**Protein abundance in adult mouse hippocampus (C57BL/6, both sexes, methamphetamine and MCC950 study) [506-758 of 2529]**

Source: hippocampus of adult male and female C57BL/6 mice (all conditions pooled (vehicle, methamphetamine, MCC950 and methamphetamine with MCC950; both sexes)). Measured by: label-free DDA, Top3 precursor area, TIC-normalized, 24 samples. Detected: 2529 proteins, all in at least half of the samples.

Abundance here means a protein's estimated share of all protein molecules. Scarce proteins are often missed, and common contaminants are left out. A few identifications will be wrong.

Myh9 (Myosin-9) [Q8VDD5]: 0.032%; Adam22 (Disintegrin and metalloproteinase domain-containing protein 22) [Q9R1V6]: 0.032%; Rab6b (Ras-related protein Rab-6B) [P61294]: 0.032%; Hadha (Trifunctional enzyme subunit alpha, mitochondrial) [Q8BMS1]: 0.032%; H2bc3 (Histone H2B type 1-B) [Q64475]: 0.032%; Hapln1 (Hyaluronan and proteoglycan link protein 1) [Q9QUP5]: 0.032%; Gng3 (Guanine nucleotide-binding protein G(I)/G(S)/G(O) subunit gamma-3) [P63216]: 0.032%; Rps9 (Small ribosomal subunit protein uS4) [Q6ZWN5]: 0.032%; Ppp2cb (Serine/threonine-protein phosphatase 2A catalytic subunit beta isoform) [P62715]: 0.031%; Ap1b1 (AP-1 complex subunit beta-1) [O35643]: 0.031%; Aldh2 (Aldehyde dehydrogenase, mitochondrial) [P47738]: 0.031%; Pak1 (Serine/threonine-protein kinase PAK 1) [O88643]: 0.031%; Cops2 (COP9 signalosome complex subunit 2) [P61202]: 0.031%; Csrp1 (Cysteine and glycine-rich protein 1) [P97315]: 0.031%; H3-3a (Histone H3.3) [P84244]: 0.031%; Dars1 (Aspartate--tRNA ligase, cytoplasmic) [Q922B2]: 0.031%; Actr1a (Alpha-centractin) [P61164]: 0.031%; Vapb (Vesicle-associated membrane protein-associated protein B) [Q9QY76]: 0.031%; Prps1 (Ribose-phosphate pyrophosphokinase 1) [Q9D7G0]: 0.031%; Cplx1 (Complexin-1) [P63040]: 0.031%; Atp8a1 (Phospholipid-transporting ATPase IA) [P70704]: 0.031%; Itpka (Inositol-trisphosphate 3-kinase A) [Q8R071]: 0.031%; Mtch2 (Mitochondrial carrier homolog 2) [Q791V5]: 0.031%; Caskin1 (Caskin-1) [Q6P9K8]: 0.031%; Ndufb10 (NADH dehydrogenase [ubiquinone] 1 beta subcomplex subunit 10) [Q9DCS9]: 0.03%; Chchd3 (MICOS complex subunit Mic19) [Q9CRB9]: 0.03%.
Lypla2 (Acyl-protein thioesterase 2) [Q9WTL7]: 0.03%; Dnajc5 (DnaJ homolog subfamily C member 5) [P60904]: 0.03%; Slc6a1 (Sodium- and chloride-dependent GABA transporter 1) [P31648]: 0.03%; Ntm (Neurotrimin) [Q99PJ0]: 0.03%; Gpd1l (Glycerol-3-phosphate dehydrogenase 1-like protein) [Q3ULJ0]: 0.03%; Bsg (Basigin) [P18572]: 0.03%; Dclk1 (Serine/threonine-protein kinase DCLK1) [Q9JLM8]: 0.03%; Cadm3 (Cell adhesion molecule 3) [Q99N28]: 0.03%; Pdxk (Pyridoxal kinase) [Q8K183]: 0.03%; Etfb (Electron transfer flavoprotein subunit beta) [Q9DCW4]: 0.03%; Kpnb1 (Importin subunit beta-1) [P70168]: 0.03%; Atp5f1e (ATP synthase F(1) complex subunit epsilon, mitochondrial) [P56382]: 0.029%; Twf1 (Twinfilin-1) [Q91YR1]: 0.029%; Coro1b (Coronin-1B) [Q9WUM3]: 0.029%; Git1 (ARF GTPase-activating protein GIT1) [Q68FF6]: 0.029%; Hnrnpa3 (Heterogeneous nuclear ribonucleoprotein A3) [Q8BG05]: 0.029%; Syngr1 (Synaptogyrin-1) [O55100]: 0.029%; Dhrs1 (Dehydrogenase/reductase SDR family member 1) [Q99L04]: 0.029%; Etfa (Electron transfer flavoprotein subunit alpha, mitochondrial) [Q99LC5]: 0.029%; Aldh7a1 (Alpha-aminoadipic semialdehyde dehydrogenase) [Q9DBF1]: 0.029%; Stoml2 (Stomatin-like protein 2, mitochondrial) [Q99JB2]: 0.029%; Scamp1 (Secretory carrier-associated membrane protein 1) [Q8K021]: 0.028%; Ndufs4 (NADH dehydrogenase [ubiquinone] iron-sulfur protein 4, mitochondrial) [Q9CXZ1]: 0.028%; Eif4h (Eukaryotic translation initiation factor 4H) [Q9WUK2]: 0.028%; Lgi1 (Leucine-rich glioma-inactivated protein 1) [Q9JIA1]: 0.028%; Mpp2 (MAGUK p55 subfamily member 2) [Q9WV34]: 0.028%.
Cyrib (CYFIP-related Rac1 interactor B) [Q921M7]: 0.028%; Psap (Prosaposin) [Q61207]: 0.028%; Dlg3 (Disks large homolog 3) [P70175]: 0.028%; Ppfia3 (Liprin-alpha-3) [P60469]: 0.028%; Calb2 (Calretinin) [Q08331]: 0.028%; Hint1 (Adenosine 5'-monophosphoramidase HINT1) [P70349]: 0.028%; Aars1 (Alanine--tRNA ligase, cytoplasmic) [Q8BGQ7]: 0.028%; P4hb (Protein disulfide-isomerase) [P09103]: 0.028%; Cnrip1 (CB1 cannabinoid receptor-interacting protein 1) [Q5M8N0]: 0.027%; Idh2 (Isocitrate dehydrogenase [NADP], mitochondrial) [P54071]: 0.027%; Septin8 (Septin-8) [Q8CHH9]: 0.027%; Nt5dc3 (5'-nucleotidase domain-containing protein 3) [Q3UHB1]: 0.027%; Rab5a (Ras-related protein Rab-5A) [Q9CQD1]: 0.027%; Ppp1cb (Serine/threonine-protein phosphatase PP1-beta catalytic subunit) [P62141]: 0.027%; Gnai1 (Guanine nucleotide-binding protein G(i) subunit alpha-1) [B2RSH2]: 0.027%; Pdhx (Pyruvate dehydrogenase protein X component, mitochondrial) [Q8BKZ9]: 0.027%; Ndufa2 (NADH dehydrogenase [ubiquinone] 1 alpha subcomplex subunit 2) [Q9CQ75]: 0.027%; Rhob (Rho-related GTP-binding protein RhoB) [P62746]: 0.027%; Anxa7 (Annexin A7) [Q07076]: 0.027%; Mag (Myelin-associated glycoprotein) [P20917]: 0.026%; Pabpc1 (Polyadenylate-binding protein 1) [P29341]: 0.026%; Hnrnpu (Heterogeneous nuclear ribonucleoprotein U) [Q8VEK3]: 0.026%; Eef1a2 (Elongation factor 1-alpha 2) [P62631]: 0.026%; Purb (Transcriptional regulator protein Pur-beta) [O35295]: 0.026%; Sfxn5 (Sideroflexin-5) [Q925N0]: 0.026%; H1-0 (Histone H1.0) [P10922]: 0.026%.
Atl1 (Atlastin-1) [Q8BH66]: 0.026%; Cdc37 (Hsp90 co-chaperone Cdc37) [Q61081]: 0.026%; Hnrnpd (Heterogeneous nuclear ribonucleoprotein D0) [Q60668]: 0.026%; Gstp1 (Glutathione S-transferase P 1) [P19157]: 0.026%; Ptms (Parathymosin) [Q9D0J8]: 0.026%; Pip5k1c (Phosphatidylinositol 4-phosphate 5-kinase type-1 gamma) [O70161]: 0.026%; Hnrnph1 (Heterogeneous nuclear ribonucleoprotein H) [O35737]: 0.026%; Hspa2 (Heat shock-related 70 kDa protein 2) [P17156]: 0.026%; Gsto1 (Glutathione S-transferase omega-1) [O09131]: 0.026%; Rps2 (Small ribosomal subunit protein uS5) [P25444]: 0.026%; Pde2a (cGMP-dependent 3',5'-cyclic phosphodiesterase) [Q922S4]: 0.026%; Iqsec1 (IQ motif and SEC7 domain-containing protein 1) [Q8R0S2]: 0.025%; Psat1 (Phosphoserine aminotransferase) [Q99K85]: 0.025%; Ndrg2 (Protein NDRG2) [Q9QYG0]: 0.025%; Tpp2 (Tripeptidyl-peptidase 2) [Q64514]: 0.025%; Dbi (Acyl-CoA-binding protein) [P31786]: 0.025%; Pdxp (Chronophin) [P60487]: 0.025%; Septin6 (Septin-6) [Q9R1T4]: 0.025%; Dpp10 (Inactive dipeptidyl peptidase 10) [Q6NXK7]: 0.025%; Dnaja2 (DnaJ homolog subfamily A member 2) [Q9QYJ0]: 0.025%; Vcl (Vinculin) [Q64727]: 0.025%; Gphn (Gephyrin) [Q8BUV3]: 0.025%; Ppib (Peptidyl-prolyl cis-trans isomerase B) [P24369]: 0.025%; Ogt (UDP-N-acetylglucosamine--peptide N-acetylglucosaminyltransferase 110 kDa subunit) [Q8CGY8]: 0.025%; Adh5 (Alcohol dehydrogenase class-3) [P28474]: 0.025%; Pls3 (Plastin-3) [Q99K51]: 0.025%.
Nme2 (Nucleoside diphosphate kinase B) [Q01768]: 0.025%; Psma7 (Proteasome subunit alpha type-7) [Q9Z2U0]: 0.025%; Ndufs6 (NADH dehydrogenase [ubiquinone] iron-sulfur protein 6, mitochondrial) [P52503]: 0.024%; Dync1li1 (Cytoplasmic dynein 1 light intermediate chain 1) [Q8R1Q8]: 0.024%; Rpl7a (Large ribosomal subunit protein eL8) [P12970]: 0.024%; Nptxr (Neuronal pentraxin receptor) [Q99J85]: 0.024%; Ndufs8 (NADH dehydrogenase [ubiquinone] iron-sulfur protein 8, mitochondrial) [Q8K3J1]: 0.024%; Rtcb (RNA-splicing ligase RtcB homolog) [Q99LF4]: 0.024%; Cpe (Carboxypeptidase E) [Q00493]: 0.024%; Pcp4 (Calmodulin regulator protein PCP4) [P63054]: 0.024%; Arpc5 (Actin-related protein 2/3 complex subunit 5) [Q9CPW4]: 0.024%; Fkbp1a (Peptidyl-prolyl cis-trans isomerase FKBP1A) [P26883]: 0.024%; Pi4ka (Phosphatidylinositol 4-kinase alpha) [E9Q3L2]: 0.024%; Flot1 (Flotillin-1) [O08917]: 0.024%; Ass1 (Argininosuccinate synthase) [P16460]: 0.024%; Pip4k2b (Phosphatidylinositol 5-phosphate 4-kinase type-2 beta) [Q80XI4]: 0.024%; Dbnl (Drebrin-like protein) [Q62418]: 0.024%; Eif4a2 (Eukaryotic initiation factor 4A-II) [P10630]: 0.024%; Ryr2 (Ryanodine receptor 2) [E9Q401]: 0.024%; Ncam2 (Neural cell adhesion molecule 2) [O35136]: 0.024%; Ezr (Ezrin) [P26040]: 0.024%; Lmna (Prelamin-A/C) [P48678]: 0.024%; Abr (Active breakpoint cluster region-related protein) [Q5SSL4]: 0.024%; Camk1d (Calcium/calmodulin-dependent protein kinase type 1D) [Q8BW96]: 0.024%; Lin7a (Protein lin-7 homolog A) [Q8JZS0]: 0.024%; Etfdh (Electron transfer flavoprotein-ubiquinone oxidoreductase, mitochondrial) [Q921G7]: 0.024%.
Rpl4 (Large ribosomal subunit protein uL4) [Q9D8E6]: 0.023%; Slc32a1 (Vesicular inhibitory amino acid transporter) [O35633]: 0.023%; Ola1 (Obg-like ATPase 1) [Q9CZ30]: 0.023%; Ddx5 (Probable ATP-dependent RNA helicase DDX5) [Q61656]: 0.023%; Arhgef2 (Rho guanine nucleotide exchange factor 2) [Q60875]: 0.023%; Mthfd1 (C-1-tetrahydrofolate synthase, cytoplasmic) [Q922D8]: 0.023%; Eef1b (Elongation factor 1-beta) [O70251]: 0.023%; Yars1 (Tyrosine--tRNA ligase, cytoplasmic) [Q91WQ3]: 0.023%; Ube2v1 (Ubiquitin-conjugating enzyme E2 variant 1) [Q9CZY3]: 0.023%; Efhd2 (EF-hand domain-containing protein D2) [Q9D8Y0]: 0.023%; Bphl (Serine hydrolase BPHL) [Q8R164]: 0.023%; Bpnt1 (3'(2'),5'-bisphosphate nucleotidase 1) [Q9Z0S1]: 0.023%; Epb41l2 (Band 4.1-like protein 2) [O70318]: 0.023%; Acadl (Long-chain specific acyl-CoA dehydrogenase, mitochondrial) [P51174]: 0.023%; Gk (Glycerol kinase) [Q64516]: 0.023%; Rasal1 (RasGAP-activating-like protein 1) [Q9Z268]: 0.023%; Hras (GTPase HRas) [Q61411]: 0.023%; Nbea (Neurobeachin) [Q9EPN1]: 0.023%; Abi1 (Abl interactor 1) [Q8CBW3]: 0.023%; Ahcy (Adenosylhomocysteinase) [P50247]: 0.023%; Maoa (Amine oxidase [flavin-containing] A) [Q64133]: 0.023%; Rpl35a (Large ribosomal subunit protein eL33) [O55142]: 0.023%; Kif2a (Kinesin-like protein KIF2A) [P28740]: 0.023%; Atp5mf (ATP synthase F(0) complex subunit f, mitochondrial) [P56135]: 0.023%; St13 (Hsc70-interacting protein) [Q99L47]: 0.023%; Glod4 (Glyoxalase domain-containing protein 4) [Q9CPV4]: 0.023%.
Naxe (NAD(P)H-hydrate epimerase) [Q8K4Z3]: 0.022%; Gng7 (Guanine nucleotide-binding protein G(I)/G(S)/G(O) subunit gamma-7) [Q61016]: 0.022%; Tuba8 (Tubulin alpha-8 chain) [Q9JJZ2]: 0.022%; Cyb5b (Cytochrome b5 type B) [Q9CQX2]: 0.022%; Nipsnap2 (Protein NipSnap homolog 2) [O55126]: 0.022%; Gsta4 (Glutathione S-transferase A4) [P24472]: 0.022%; Rpsa (Small ribosomal subunit protein uS2) [P14206]: 0.022%; Diras2 (GTP-binding protein Di-Ras2) [Q5PR73]: 0.022%; Ndufs3 (NADH dehydrogenase [ubiquinone] iron-sulfur protein 3, mitochondrial) [Q9DCT2]: 0.022%; Cadm1 (Cell adhesion molecule 1) [Q8R5M8]: 0.022%; Sgip1 (SH3-containing GRB2-like protein 3-interacting protein 1) [Q8VD37]: 0.022%; Uqcrh (Cytochrome b-c1 complex subunit 6, mitochondrial) [P99028]: 0.022%; Matr3 (Matrin-3) [Q8K310]: 0.022%; Cdk5 (Cyclin-dependent kinase 5) [P49615]: 0.022%; Pgrmc1 (Membrane-associated progesterone receptor component 1) [O55022]: 0.022%; Cox7c (Cytochrome c oxidase subunit 7C, mitochondrial) [P17665]: 0.022%; Cops4 (COP9 signalosome complex subunit 4) [O88544]: 0.022%; Rpl8 (Large ribosomal subunit protein uL2) [P62918]: 0.022%; Necap1 (Adaptin ear-binding coat-associated protein 1) [Q9CR95]: 0.022%; Gna11 (Guanine nucleotide-binding protein subunit alpha-11) [P21278]: 0.021%; Eif4b (Eukaryotic translation initiation factor 4B) [Q8BGD9]: 0.021%; Cndp2 (Cytosolic non-specific dipeptidase) [Q9D1A2]: 0.021%; Psma3 (Proteasome subunit alpha type-3) [O70435]: 0.021%; Plppr4 (Phospholipid phosphatase-related protein type 4) [Q7TME0]: 0.021%; Psmd2 (26S proteasome non-ATPase regulatory subunit 2) [Q8VDM4]: 0.021%; Afg3l2 (Mitochondrial inner membrane m-AAA protease component AFG3L2) [Q8JZQ2]: 0.021%.
Rps18 (Small ribosomal subunit protein uS13) [P62270]: 0.021%; Ppp5c (Serine/threonine-protein phosphatase 5) [Q60676]: 0.021%; Psmb6 (Proteasome subunit beta type-6) [Q60692]: 0.021%; Prkar2b (cAMP-dependent protein kinase type II-beta regulatory subunit) [P31324]: 0.021%; Psma6 (Proteasome subunit alpha type-6) [Q9QUM9]: 0.021%; Snx12 (Sorting nexin-12) [O70493]: 0.021%; Ahsa1 (Activator of 90 kDa heat shock protein ATPase homolog 1) [Q8BK64]: 0.021%; Pck2 (Phosphoenolpyruvate carboxykinase [GTP], mitochondrial) [Q8BH04]: 0.021%; Slc25a23 (Mitochondrial adenyl nucleotide antiporter SLC25A23) [Q6GQS1]: 0.021%; Rps6 (Small ribosomal subunit protein eS6) [P62754]: 0.021%; Ppa1 (Inorganic pyrophosphatase) [Q9D819]: 0.021%; Rap2b (Ras-related protein Rap-2b) [P61226]: 0.021%; Cd81 (CD81 antigen) [P35762]: 0.021%; Gad2 (Glutamate decarboxylase 2) [P48320]: 0.021%; Wipf3 (WAS/WASL-interacting protein family member 3) [P0C7L0]: 0.02%; Ppp2r5e (Serine/threonine-protein phosphatase 2A 56 kDa regulatory subunit epsilon isoform) [Q61151]: 0.02%; Arpc4 (Actin-related protein 2/3 complex subunit 4) [P59999]: 0.02%; Ndufb4 (NADH dehydrogenase [ubiquinone] 1 beta subcomplex subunit 4) [Q9CQC7]: 0.02%; Rps19 (Small ribosomal subunit protein eS19) [Q9CZX8]: 0.02%; Hpcal4 (Hippocalcin-like protein 4) [Q8BGZ1]: 0.02%; Mtpn (Myotrophin) [P62774]: 0.02%; Rack1 (Small ribosomal subunit protein RACK1) [P68040]: 0.02%; Ahcyl2 (Putative adenosylhomocysteinase 3) [Q68FL4]: 0.02%; Kbtbd11 (Kelch repeat and BTB domain-containing protein 11) [Q8BNW9]: 0.02%; Tubb2b (Tubulin beta-2B chain) [Q9CWF2]: 0.02%; Ppid (Peptidyl-prolyl cis-trans isomerase D) [Q9CR16]: 0.02%.
Lancl2 (LanC-like protein 2) [Q9JJK2]: 0.02%; Mapk3 (Mitogen-activated protein kinase 3) [Q63844]: 0.02%; Rapgef2 (Rap guanine nucleotide exchange factor 2) [Q8CHG7]: 0.02%; Gsk3b (Glycogen synthase kinase-3 beta) [Q9WV60]: 0.02%; Spr (Sepiapterin reductase) [Q64105]: 0.02%; Ranbp1 (Ran-specific GTPase-activating protein) [P34022]: 0.02%; Tanc2 (Protein TANC2) [A2A690]: 0.02%; Hnrnpl (Heterogeneous nuclear ribonucleoprotein L) [Q8R081]: 0.02%; Acot13 (Acyl-coenzyme A thioesterase 13) [Q9CQR4]: 0.02%; Ctsd (Cathepsin D) [P18242]: 0.02%; Dlg2 (Disks large homolog 2) [Q91XM9]: 0.02%; Ak4 (Adenylate kinase 4, mitochondrial) [Q9WUR9]: 0.02%; Pa2g4 (Proliferation-associated protein 2G4) [P50580]: 0.019%; Rps20 (Small ribosomal subunit protein uS10) [P60867]: 0.019%; Gnaz (Guanine nucleotide-binding protein G(z) subunit alpha) [O70443]: 0.019%; Atp2b4 (Plasma membrane calcium-transporting ATPase 4) [Q6Q477]: 0.019%; Rpl6 (Large ribosomal subunit protein eL6) [P47911]: 0.019%; Snd1 (Staphylococcal nuclease domain-containing protein 1) [Q78PY7]: 0.019%; Stum (Protein stum homolog) [Q0VBF8]: 0.019%; Kif21a (Kinesin-like protein KIF21A) [Q9QXL2]: 0.019%; Nsfl1c (NSFL1 cofactor p47) [Q9CZ44]: 0.019%; Auh (Methylglutaconyl-CoA hydratase, mitochondrial) [Q9JLZ3]: 0.019%; Hadhb (Trifunctional enzyme subunit beta, mitochondrial) [Q99JY0]: 0.019%; Ndufa5 (NADH dehydrogenase [ubiquinone] 1 alpha subcomplex subunit 5) [Q9CPP6]: 0.019%; Pafah1b2 (Platelet-activating factor acetylhydrolase IB subunit alpha2) [Q61206]: 0.019%; Gad1 (Glutamate decarboxylase 1) [P48318]: 0.019%.
Slc1a4 (Neutral amino acid transporter A) [O35874]: 0.019%; Ndufv2 (NADH dehydrogenase [ubiquinone] flavoprotein 2, mitochondrial) [Q9D6J6]: 0.019%; Nnt (NAD(P) transhydrogenase, mitochondrial) [Q61941]: 0.019%; Gmpr (GMP reductase 1) [Q9DCZ1]: 0.019%; Gars1 (Glycine--tRNA ligase) [Q9CZD3]: 0.019%; Gmfb (Glia maturation factor beta) [Q9CQI3]: 0.019%; Ptpa (Serine/threonine-protein phosphatase 2A activator) [P58389]: 0.019%; Rplp0 (Large ribosomal subunit protein uL10) [P14869]: 0.019%; Ndufc2 (NADH dehydrogenase [ubiquinone] 1 subunit C2) [Q9CQ54]: 0.019%; Rpl18 (Large ribosomal subunit protein eL18) [P35980]: 0.019%; Lancl1 (Glutathione S-transferase LANCL1) [O89112]: 0.019%; Inpp4a (Inositol polyphosphate-4-phosphatase type I A) [Q9EPW0]: 0.019%; Mapk10 (Mitogen-activated protein kinase 10) [Q61831]: 0.019%; Ugp2 (UTP--glucose-1-phosphate uridylyltransferase) [Q91ZJ5]: 0.018%; Ap2s1 (AP-2 complex subunit sigma) [P62743]: 0.018%; Acsbg1 (Long-chain-fatty-acid--CoA ligase ACSBG1) [Q99PU5]: 0.018%; Pacs1 (Phosphofurin acidic cluster sorting protein 1) [Q8K212]: 0.018%; Psmd3 (26S proteasome non-ATPase regulatory subunit 3) [P14685]: 0.018%; Klc2 (Kinesin light chain 2) [O88448]: 0.018%.